Protein content of human H460 lung cancer cells after hormone deprivation (1 to 331 of 2987)

NCI-H460 is a human non-small cell lung cancer line, usually classed as large cell carcinoma. The cells were kept in medium with charcoal-stripped serum to remove steroid hormones and then given vehicle only, as the untreated reference for a glucocorticoid treatment. Whole-cell lysates were measured by label-free mass spectrometry.

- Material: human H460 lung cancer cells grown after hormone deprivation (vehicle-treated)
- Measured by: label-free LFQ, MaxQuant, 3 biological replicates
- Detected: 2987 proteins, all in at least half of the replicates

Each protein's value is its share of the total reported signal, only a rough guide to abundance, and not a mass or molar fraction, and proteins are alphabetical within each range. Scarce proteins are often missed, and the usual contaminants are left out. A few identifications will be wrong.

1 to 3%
- ACTG1 [P63261]
- H1-3 [P16402]
- H2AC18/H2AC11/H2AC14/… [Q6FI13]
- HSPD1 [P10809]
- NPM1 [P06748]

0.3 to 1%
- AGR2 [O95994]
- ALDOA [P04075]
- ANXA2/ANXA2P2 [P07355]
- BASP1 [P80723]
- CANX [P27824]
- EEF1A1/EEF1A1P5 [P68104]
- ENO1 [P06733]
- FUS [P35637]
- H1-5 [P16401]
- H2BC5/H2BC9/H2BC15/… [P58876]
- H3C15 [Q71DI3]
- H4C1 [P62805]
- HNRNPA2B1 [P22626]
- HNRNPC [P07910]
- HNRNPK [P61978]
- HNRNPU [Q00839]
- HSP90AB1 [P08238]
- HSPA5 [P11021]
- HSPA8 [P11142]
- HSPA9 [P38646]
- HSPE1 [P61604]
- KRT19 [P08727]
- KRT8 [P05787]
- LGALS1 [P09382]
- LMNA [P02545]
- NCL [P19338]
- P4HB [P07237]
- PDIA3 [P30101]
- PRDX1 [Q06830]
- RPL13 [P26373]
- RPLP1 [P05386]
- RPLP2 [P05387]
- RPS27A [P62979]
- SET [Q01105]
- SLC25A5 [P05141]
- TUBA1B [P68363]
- TUBB4B [P68371]
- TXN [P10599]
- UCHL1 [P09936]
- VIM [P08670]

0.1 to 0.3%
- ACAD9 [Q9H845]
- ACTB [P60709]
- ACTN4 [O43707]
- AHNAK [Q09666]
- AKR1B10 [O60218]
- AKR1C1 [Q04828]
- ALYREF [Q86V81]
- ANP32A [P39687]
- ANP32B [Q92688]
- ATP5F1A [P25705]
- ATP5F1B [P06576]
- BSG [P35613]
- C1QBP [Q07021]
- CALM3/CALM2/CALM1 [P0DP25]
- CALR [P27797]
- CKAP4 [Q07065]
- CNBP [P62633]
- COX4I1 [P13073]
- CPS1 [P31327]
- CPSF7 [Q8N684]
- CTSL [P07711]
- DHX9 [Q08211]
- EEF1A2 [Q05639]
- EEF1B2 [P24534]
- EEF1D [P29692]
- EEF2 [P13639]
- EIF2S1 [P05198]
- EIF4A1 [P60842]
- EIF5A/EIF5AL1 [P63241]
- EMD [P50402]
- EPHX1 [P07099]
- ERH [P84090]
- FLNA [P21333]
- FLNB [O75369]
- FUBP1 [Q96AE4]
- G6PD [P11413]
- GAPDH [P04406]
- GOT2 [P00505]
- GSTP1 [P09211]
- H2AX/H2AC1 [P16104]
- H2AZ2/H2AZ1 [Q71UI9]
- H2BC3/H2BC21/H2BC17/… [P33778]
- HMGB1 [P09429]
- HNRNPA1/HNRNPA1L2 [P09651]
- HNRNPAB [Q99729]
- HNRNPD [Q14103]
- HNRNPF [P52597]
- HNRNPH1 [P31943]
- HNRNPL [P14866]
- HNRNPM [P52272]
- HSP90AA1 [P07900]
- HSP90B1 [P14625]
- HSPA1A/HSPA1B [P0DMV8]
- ILF3 [Q12906]
- IMMT [Q16891]
- KPNB1 [Q14974]
- KRT18 [P05783]
- LDHA [P00338]
- LDHB [P07195]
- LGALS3 [P17931]
- LMNB1 [P20700]
- LRRC59 [Q96AG4]
- MACROH2A1 [O75367]
- MATR3 [P43243]
- MDH2 [P40926]
- NAMPT [P43490]
- NME2 [P22392]
- NOLC1 [Q14978]
- NONO [Q15233]
- NQO1 [P15559]
- PCBP1 [Q15365]
- PDIA4 [P13667]
- PDIA6 [Q15084]
- PFN1 [P07737]
- PGK1 [P00558]
- PHB2 [Q99623]
- PKM [P14618]
- PPIA [P62937]
- PPIB [P23284]
- PRDX3 [P30048]
- PRDX4 [Q13162]
- PRKCSH [P14314]
- PTBP1 [P26599]
- PTMA [P06454]
- RAN [P62826]
- RBMX [P38159]
- RPL12 [P30050]
- RPL15 [P61313]
- RPL17 [P18621]
- RPL18 [Q07020]
- RPL19 [P84098]
- RPL23 [P62829]
- RPL23A [P62750]
- RPL27 [P61353]
- RPL29 [P47914]
- RPL3 [P39023]
- RPL4 [P36578]
- RPL5 [P46777]
- RPL6 [Q02878]
- RPL7 [P18124]
- RPL7A [P62424]
- RPL8 [P62917]
- RPLP0/RPLP0P6 [P05388]
- RPS12 [P25398]
- RPS13 [P62277]
- RPS14 [P62263]
- RPS19 [P39019]
- RPS20 [P60866]
- RPS21 [P63220]
- RPS25 [P62851]
- RPS28 [P62857]
- RPS3A [P61247]
- RPS4X [P62701]
- RPS5 [P46782]
- RPS7 [P62081]
- RPSA [P08865]
- RTN4 [Q9NQC3]
- S100A6 [P06703]
- S100P [P25815]
- SERBP1 [Q8NC51]
- SFPQ [P23246]
- SLC25A3 [Q00325]
- SLC3A2 [P08195]
- SOD1 [P00441]
- SPTAN1 [Q13813]
- SRSF2 [Q01130]
- SRSF3 [P84103]
- SRSF7 [Q16629]
- TFRC [P02786]
- TKT [P29401]
- TPI1 [P60174]
- TPM3 [P06753]
- TPM4 [P67936]
- TUBB [P07437]
- TUBB8/TUBB8B [Q3ZCM7]
- TUFM [P49411]
- TXNDC5 [Q8NBS9]
- UGDH [O60701]
- VCP [P55072]
- VDAC1 [P21796]
- XRCC5 [P13010]
- YBX1 [P67809]
- YWHAB [P31946]
- YWHAE [P62258]
- YWHAQ [P27348]
- YWHAZ [P63104]

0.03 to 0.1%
- ADAR [P55265]
- AHCY [P23526]
- AKR1C3 [P42330]
- ANP32E [Q9BTT0]
- ANXA1 [P04083]
- APEX1 [P27695]
- ASPH [Q12797]
- ATP5F1D [P30049]
- ATP5PD [O75947]
- BANF1 [O75531]
- BCAP31 [P51572]
- BTF3 [P20290]
- CALU [O43852]
- CAPRIN1 [Q14444]
- CBX3 [Q13185]
- CCT2 [P78371]
- CD99 [P14209]
- CFL1 [P23528]
- CHCHD3 [Q9NX63]
- CLTC [Q00610]
- CNPY2 [Q9Y2B0]
- COX5A [P20674]
- COX5B [P10606]
- COX6C [P09669]
- CPSF6 [Q16630]
- CS [O75390]
- CYCS [P99999]
- DBI [P07108]
- DBN1 [Q16643]
- DDOST [P39656]
- DDX21 [Q9NR30]
- DDX39B [Q13838]
- DDX5 [P17844]
- DLD [P09622]
- EEF1G [P26641]
- EFHD2 [Q96C19]
- EIF1 [P41567]
- EIF2S3/EIF2S3B [P41091]
- EIF4B [P23588]
- EIF4H [Q15056]
- EPB41L3 [Q9Y2J2]
- ERP29 [P30040]
- EWSR1 [Q01844]
- FAU [P62861]
- FH [P07954]
- G3BP1 [Q13283]
- GANAB [Q14697]
- HDGF [P51858]
- HINT1 [P49773]
- HLA-A [P04439]
- HNRNPA0 [Q13151]
- HNRNPA3 [P51991]
- IARS1 [P41252]
- IPO4 [Q8TEX9]
- KHDRBS1 [Q07666]
- KHSRP [Q92945]
- LRPPRC [P42704]
- MANF [P55145]
- MFF [Q9GZY8]
- MPRIP [Q6WCQ1]
- MRPL12 [P52815]
- MSN [P26038]
- MYH9 [P35579]
- MYL6 [P60660]
- MYOF [Q9NZM1]
- NASP [P49321]
- NDUFS6 [O75380]
- NPM3 [O75607]
- PA2G4 [Q9UQ80]
- PABPC1 [P11940]
- PARK7 [Q99497]
- PARP1 [P09874]
- PCBP2 [Q15366]
- PCNA [P12004]
- PDLIM5 [Q96HC4]
- PGAM1 [P18669]
- PGRMC1 [O00264]
- PHB1 [P35232]
- PPIF [P30405]
- PRDX6 [P30041]
- PSAP [P07602]
- PSMA5 [P28066]
- PTGES3 [Q15185]
- RAB10 [P61026]
- RACK1 [P63244]
- RBBP4 [Q09028]
- RCN1 [Q15293]
- RPL10 [P27635]
- RPL10A [P62906]
- RPL11 [P62913]
- RPL14 [P50914]
- RPL21 [P46778]
- RPL22 [P35268]
- RPL27A [P46776]
- RPL28 [P46779]
- RPL30 [P62888]
- RPL31 [P62899]
- RPL35 [P42766]
- RPL9 [P32969]
- RPS11 [P62280]
- RPS15 [P62841]
- RPS15A [P62244]
- RPS17 [P08708]
- RPS18 [P62269]
- RPS2 [P15880]
- RPS26/RPS26P11 [P62854]
- RPS3 [P23396]
- RPS6 [P62753]
- RPS8 [P62241]
- RUVBL1 [Q9Y265]
- S100A10 [P60903]
- S100A11 [P31949]
- SARNP [P82979]
- SFN [P31947]
- SHMT2 [P34897]
- SLC1A5 [Q15758]
- SLC25A6 [P12236]
- SLIRP [Q9GZT3]
- SNU13 [P55769]
- SPTBN1 [Q01082]
- SRSF1 [Q07955]
- SRSF5 [Q13243]
- SRSF9 [Q13242]
- SSB [P05455]
- SSBP1 [Q04837]
- STIP1 [P31948]
- SUB1 [P53999]
- SYNCRIP [O60506]
- SYNM [O15061]
- TALDO1 [P37837]
- TMPO [P42166]
- TOP2A [P11388]
- TPT1 [P13693]
- TRAP1 [Q12931]
- TRIM28 [Q13263]
- TXNRD1 [Q16881]
- UBA1 [P22314]
- VDAC2 [P45880]
- XRCC6 [P12956]
- YWHAG [P61981]

Histones, nucleophosmin, nucleolin, ribosomal and heterogeneous nuclear ribonucleoproteins rank high, which reflects a fast-growing, nucleus-rich cell. UCHL1 and BASP1, often linked to neuronal cells, are among the abundant proteins, alongside the secretory-pathway protein AGR2.